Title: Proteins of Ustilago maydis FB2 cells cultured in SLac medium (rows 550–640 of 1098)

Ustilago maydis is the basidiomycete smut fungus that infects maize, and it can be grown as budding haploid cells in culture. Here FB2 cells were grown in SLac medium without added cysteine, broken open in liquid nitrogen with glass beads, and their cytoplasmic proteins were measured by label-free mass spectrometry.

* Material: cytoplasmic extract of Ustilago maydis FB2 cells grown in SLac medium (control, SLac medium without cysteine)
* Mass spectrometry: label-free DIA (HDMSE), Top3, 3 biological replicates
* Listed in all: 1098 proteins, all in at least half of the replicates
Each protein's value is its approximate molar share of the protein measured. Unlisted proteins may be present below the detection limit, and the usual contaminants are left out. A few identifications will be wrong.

{"rank": 550, "gene": "UMAG_11520", "protein id": "A0A0D1CMF6", "protein name": "Putative Vacuolar ATP synthase subunit E", "amount (ppm)": 300}
{"rank": 551, "gene": "UMAG_05652", "protein id": "A0A0D1BYC5", "protein name": "Proteasome subunit alpha type", "amount (ppm)": 300}
{"rank": 552, "gene": "UMAG_00381", "protein id": "A0A0D1ECA3", "protein name": "Putative NADH2 dehydrogenase (Ubiquinone) 40K chain", "amount (ppm)": 290}
{"rank": 553, "gene": "UMAG_03148", "protein id": "A0A0D1E1Z7", "protein name": "ABC transporter domain-containing protein", "amount (ppm)": 290}
{"rank": 554, "gene": "UMAG_12206", "protein id": "A0A0D1DYC4", "protein name": "NADH dehydrogenase [ubiquinone] 1 alpha subcomplex subunit 1", "amount (ppm)": 290}
{"rank": 555, "gene": "GATA", "protein id": "P49604", "protein name": "4-aminobutyrate aminotransferase", "amount (ppm)": 290}
{"rank": 556, "gene": "UMAG_02978", "protein id": "A0A0D1DY15", "protein name": "GST N-terminal domain-containing protein", "amount (ppm)": 290}
{"rank": 557, "gene": "UMAG_10157", "protein id": "A0A0D1E6D0", "protein name": "Adenylosuccinate lyase", "amount (ppm)": 290}
{"rank": 558, "gene": "UMAG_11549", "protein id": "A0A0D1C144", "protein name": "Lipoyl synthase_ mitochondrial", "amount (ppm)": 290}
{"rank": 559, "gene": "UMAG_04156", "protein id": "A0A0D1C1C8", "protein name": "2-isopropylmalate synthase", "amount (ppm)": 290}
{"rank": 560, "gene": "UMAG_15050", "protein id": "A0A0D1EA30", "protein name": "Vacuolar protein 8", "amount (ppm)": 290}
{"rank": 561, "gene": "UMAG_10701", "protein id": "A0A0D1BXY8", "protein name": "Ribosomal 60S subunit protein L37", "amount (ppm)": 290}
{"rank": 562, "gene": "UMAG_11698", "protein id": "A0A0D1CAX4", "protein name": "Vacuolar proton pump subunit B", "amount (ppm)": 290}
{"rank": 563, "gene": "UMAG_06027", "protein id": "A0A0D1DN91", "protein name": "histidine--tRNA ligase", "amount (ppm)": 290}
{"rank": 564, "gene": "UMAG_04192", "protein id": "A0A0D1DVC8", "protein name": "Putative translation termination factor eRF1", "amount (ppm)": 280}
{"rank": 565, "gene": "GUA1", "protein id": "Q4P763", "protein name": "GMP synthase [glutamine-hydrolyzing]", "amount (ppm)": 280}
{"rank": 566, "gene": "UMAG_11908", "protein id": "A0A0D1CSK7", "protein name": "Peptidase A1 domain-containing protein", "amount (ppm)": 280}
{"rank": 567, "gene": "UMAG_01364", "protein id": "A0A0D1EAQ8", "protein name": "GTP-binding nuclear protein", "amount (ppm)": 280}
{"rank": 568, "gene": "UMAG_02182", "protein id": "A0A0D1CT02", "protein name": "Putative NADPH-dependent beta-ketoacyl reductase (RhlG)", "amount (ppm)": 280}
{"rank": 569, "gene": "UMAG_10524", "protein id": "A0A0D1DU52", "protein name": "MI domain-containing protein", "amount (ppm)": 280}
{"rank": 570, "gene": "UMAG_04848", "protein id": "A0A0D1DSD8", "protein name": "threonine--tRNA ligase", "amount (ppm)": 280}
{"rank": 571, "gene": "UMAG_03929", "protein id": "A0A0D1CMC7", "protein name": "HIG1 domain-containing protein", "amount (ppm)": 280}
{"rank": 572, "gene": "RKI1", "protein id": "Q4P6V4", "protein name": "Ribose-5-phosphate isomerase", "amount (ppm)": 280}
{"rank": 573, "gene": "UMAG_00011", "protein id": "A0A0D1EB57", "protein name": "amidase", "amount (ppm)": 280}
{"rank": 574, "gene": "COF1", "protein id": "Q4P6E9", "protein name": "Cofilin", "amount (ppm)": 280}
{"rank": 575, "gene": "UMAG_11139", "protein id": "A0A0D1E7V4", "protein name": "Hypervirulence associated protein TUDOR domain-containing protein", "amount (ppm)": 270}
{"rank": 576, "gene": "UMAG_00673", "protein id": "A0A0D1D1J2", "protein name": "Putative het-c2 protein", "amount (ppm)": 270}
{"rank": 577, "gene": "UMAG_06159", "protein id": "A0A0D1CFG5", "protein name": "Uroporphyrinogen decarboxylase", "amount (ppm)": 270}
{"rank": 578, "gene": "UMAG_01341", "protein id": "A0A0D1CYS0", "protein name": "Putative ATP-binding cassette family ATPase", "amount (ppm)": 270}
{"rank": 579, "gene": "UMAG_11769", "protein id": "A0A0D1BZF0", "protein name": "Putative ATP-dependent RNA helicase SUB2", "amount (ppm)": 270}
{"rank": 580, "gene": "UMAG_06004", "protein id": "A0A0D1DTJ0", "protein name": "Putative adenosine 5`-monophosphoramidase", "amount (ppm)": 270}
{"rank": 581, "gene": "UMAG_05340", "protein id": "A0A0D1DPG9", "protein name": "Drebrin F", "amount (ppm)": 260}
{"rank": 582, "gene": "UMAG_05412", "protein id": "A0A0D1DR58", "protein name": "Shikimate dehydrogenase substrate binding N-terminal domain-containing protein", "amount (ppm)": 260}
{"rank": 583, "gene": "UMAG_02824", "protein id": "A0A0D1CQD7", "protein name": "Diploid state maintenance protein chpA", "amount (ppm)": 260}
{"rank": 584, "gene": "UMAG_05531", "protein id": "A0A0D1CHX2", "protein name": "phosphoserine transaminase", "amount (ppm)": 260}
{"rank": 585, "gene": "UMAG_11366", "protein id": "A0A0D1E3B4", "protein name": "FAS1-like dehydratase domain-containing protein", "amount (ppm)": 260}
{"rank": 586, "gene": "UMAG_04994", "protein id": "A0A0D1BZK0", "protein name": "Dolichyl-diphosphooligosaccharide--protein glycosyltransferase subunit WBP1", "amount (ppm)": 260}
{"rank": 587, "gene": "UMAG_10296", "protein id": "A0A0D1E4B4", "protein name": "Cytochrome c oxidase subunit", "amount (ppm)": 260}
{"rank": 588, "gene": "UMAG_10871", "protein id": "A0A0D1E883", "protein name": "DUF2237 domain-containing protein", "amount (ppm)": 260}
{"rank": 589, "gene": "UMAG_02758", "protein id": "A0A0D1C7A3", "protein name": "GH18 domain-containing protein", "amount (ppm)": 260}
{"rank": 590, "gene": "UMAG_03972", "protein id": "A0A0D1DW76", "protein name": "Large ribosomal subunit protein uL23m", "amount (ppm)": 260}
{"rank": 591, "gene": "UMAG_05617", "protein id": "A0A0D1CI54", "protein name": "Alpha/beta hydrolase fold-3 domain-containing protein", "amount (ppm)": 260}
{"rank": 592, "gene": "UMAG_10875", "protein id": "A0A0D1E3D2", "protein name": "DUF2470 domain-containing protein", "amount (ppm)": 260}
{"rank": 593, "gene": "UMAG_03017", "protein id": "A0A0D1CR56", "protein name": "Uncharacterized protein", "amount (ppm)": 250}
{"rank": 594, "gene": "UMAG_01099", "protein id": "A0A0D1E6I3", "protein name": "Putative short chain 3-hydroxyacyl-CoA dehydrogenase", "amount (ppm)": 250}
{"rank": 595, "gene": "UMAG_04007", "protein id": "A0A0D1DZL0", "protein name": "HMG box domain-containing protein", "amount (ppm)": 250}
{"rank": 596, "gene": "UMAG_03956", "protein id": "A0A0D1DZE0", "protein name": "Uncharacterized protein", "amount (ppm)": 250}
{"rank": 597, "gene": "UMAG_11534", "protein id": "A0A0D1C0Z1", "protein name": "Putative ubiquinol--cytochrome-c reductase catalytic subunit CYT1", "amount (ppm)": 250}
{"rank": 598, "gene": "UMAG_10705", "protein id": "A0A0D1DPA7", "protein name": "Cyclin-dependent serine/threonine-protein kinase", "amount (ppm)": 250}
{"rank": 599, "gene": "UMAG_04948", "protein id": "A0A0D1DX46", "protein name": "Putative glutaredoxin", "amount (ppm)": 250}
{"rank": 600, "gene": "UMAG_05549", "protein id": "A0A0D1CI12", "protein name": "inositol-3-phosphate synthase", "amount (ppm)": 250}
{"rank": 601, "gene": "UMAG_01697", "protein id": "A0A0D1CBC4", "protein name": "Alpha-aminoadipate reductase", "amount (ppm)": 250}
{"rank": 602, "gene": "UMAG_11533", "protein id": "A0A0D1C0Y6", "protein name": "Ribosomal 60S subunit protein L33", "amount (ppm)": 250}
{"rank": 603, "gene": "UMAG_02578", "protein id": "A0A0D1DYU9", "protein name": "Het-c heterokaryon incompatibility protein", "amount (ppm)": 250}
{"rank": 604, "gene": "UMAG_12125", "protein id": "A0A0D1E6F8", "protein name": "Uncharacterized protein", "amount (ppm)": 240}
{"rank": 605, "gene": "UMAG_03304", "protein id": "A0A0D1DYL3", "protein name": "Beta-flanking protein", "amount (ppm)": 240}
{"rank": 606, "gene": "UMAG_03880", "protein id": "A0A0D1CM62", "protein name": "PLC-like phosphodiesterase", "amount (ppm)": 240}
{"rank": 607, "gene": "UMAG_00876", "protein id": "A0A0D1CX38", "protein name": "Glycoside hydrolase family 5 domain-containing protein", "amount (ppm)": 240}
{"rank": 608, "gene": "UMAG_11303", "protein id": "A0A0D1CY60", "protein name": "Serum paraoxonase/arylesterase", "amount (ppm)": 240}
{"rank": 609, "gene": "INT6", "protein id": "Q4PHN4", "protein name": "Eukaryotic translation initiation factor 3 subunit E", "amount (ppm)": 230}
{"rank": 610, "gene": "UMAG_04562", "protein id": "A0A0D1CL29", "protein name": "Aspartate aminotransferase", "amount (ppm)": 230}
{"rank": 611, "gene": "UMAG_05276", "protein id": "A0A0D1DQL1", "protein name": "Uncharacterized protein", "amount (ppm)": 230}
{"rank": 612, "gene": "UMAG_03953", "protein id": "A0A0D1DZD6", "protein name": "RNase III domain-containing protein", "amount (ppm)": 230}
{"rank": 613, "gene": "UMAG_11517", "protein id": "A0A0D1DZA7", "protein name": "Uncharacterized protein", "amount (ppm)": 230}
{"rank": 614, "gene": "UMAG_10840", "protein id": "A0A0D1E2B8", "protein name": "Putative trifunctional formate-tetrahydrofolate ligase/methenyltetrahydrofolate cyclohydrolase/methylenetetrahydrofolate dehydrogenase MIS1", "amount (ppm)": 230}
{"rank": 615, "gene": "UMAG_00045", "protein id": "A0A0D1CF18", "protein name": "Enoyl reductase (ER) domain-containing protein", "amount (ppm)": 230}
{"rank": 616, "gene": "CBR1", "protein id": "Q4PGW7", "protein name": "NADH-cytochrome b5 reductase 1", "amount (ppm)": 230}
{"rank": 617, "gene": "UMAG_00936", "protein id": "A0A0D1E4T6", "protein name": "Serine/threonine-protein phosphatase", "amount (ppm)": 230}
{"rank": 618, "gene": "UMAG_10552", "protein id": "A0A0D1CH35", "protein name": "Prolyl endopeptidase", "amount (ppm)": 230}
{"rank": 619, "gene": "UMAG_01951", "protein id": "A0A0D1E8S3", "protein name": "N-acetyltransferase domain-containing protein", "amount (ppm)": 220}
{"rank": 620, "gene": "UMAG_02562", "protein id": "A0A0D1DYT1", "protein name": "Putative proteasome regulatory particle base subunit RPT2", "amount (ppm)": 220}
{"rank": 621, "gene": "UMAG_00256", "protein id": "A0A0D1E8T6", "protein name": "3-oxoacyl-[acyl-carrier protein] reductase", "amount (ppm)": 220}
{"rank": 622, "gene": "UMAG_03182", "protein id": "A0A0D1C4Q9", "protein name": "Putative delta(24)-sterol c-methyltransferase (Erg6)", "amount (ppm)": 220}
{"rank": 623, "gene": "UMAG_05625", "protein id": "A0A0D1DSK4", "protein name": "NADH dehydrogenase [ubiquinone] 1 beta subcomplex subunit 9", "amount (ppm)": 220}
{"rank": 624, "gene": "aI2", "protein id": "Q0H8X8", "protein name": "Probable intron-encoded endonuclease aI2", "amount (ppm)": 220}
{"rank": 625, "gene": "UMAG_10077", "protein id": "A0A0D1E5Q1", "protein name": "hydroxyacid-oxoacid transhydrogenase", "amount (ppm)": 220}
{"rank": 626, "gene": "UMAG_10374", "protein id": "A0A0D1C649", "protein name": "ATP synthase subunit e_ mitochondrial", "amount (ppm)": 220}
{"rank": 627, "gene": "UMAG_03959", "protein id": "A0A0D1CMH0", "protein name": "T-complex protein 1 subunit epsilon", "amount (ppm)": 220}
{"rank": 628, "gene": "UMAG_01994", "protein id": "A0A0D1CCF8", "protein name": "AB hydrolase-1 domain-containing protein", "amount (ppm)": 210}
{"rank": 629, "gene": "UMAG_11038", "protein id": "A0A0D1DNZ8", "protein name": "Putative NADH-ubiquinone oxidoreductase", "amount (ppm)": 210}
{"rank": 630, "gene": "UMAG_04782", "protein id": "A0A0D1CIC7", "protein name": "glutamate--tRNA ligase", "amount (ppm)": 210}
{"rank": 631, "gene": "UMAG_04270", "protein id": "A0A0D1C1R2", "protein name": "aspartate--tRNA ligase", "amount (ppm)": 210}
{"rank": 632, "gene": "UMAG_11575", "protein id": "A0A0D1DV83", "protein name": "O-methyltransferase", "amount (ppm)": 210}
{"rank": 633, "gene": "UMAG_11946", "protein id": "A0A0D1DYG9", "protein name": "Putative UDP-galactopyranose mutase", "amount (ppm)": 210}
{"rank": 634, "gene": "UMAG_10466", "protein id": "Q4PH43", "protein name": "S-methyl-5'-thioadenosine phosphorylase", "amount (ppm)": 210}
{"rank": 635, "gene": "UMAG_03445", "protein id": "A0A0D1E0W8", "protein name": "Membrane-associated proteins in eicosanoid and glutathione metabolism", "amount (ppm)": 210}
{"rank": 636, "gene": "UMAG_11896", "protein id": "A0A0D1E7Y7", "protein name": "Putative NADH-ubiquinone oxidoreductase", "amount (ppm)": 210}
{"rank": 637, "gene": "UMAG_10647", "protein id": "A0A0D1CPW1", "protein name": "Proteasome subunit beta", "amount (ppm)": 210}
{"rank": 638, "gene": "UMAG_03910", "protein id": "A0A0D1DU81", "protein name": "Putative calmodulin", "amount (ppm)": 210}
{"rank": 639, "gene": "UMAG_02571", "protein id": "A0A0D1C6G0", "protein name": "T-complex protein 1 subunit delta", "amount (ppm)": 210}
{"rank": 640, "gene": "UMAG_01986", "protein id": "A0A0D1CWQ8", "protein name": "Putative sterol carrier protein", "amount (ppm)": 200}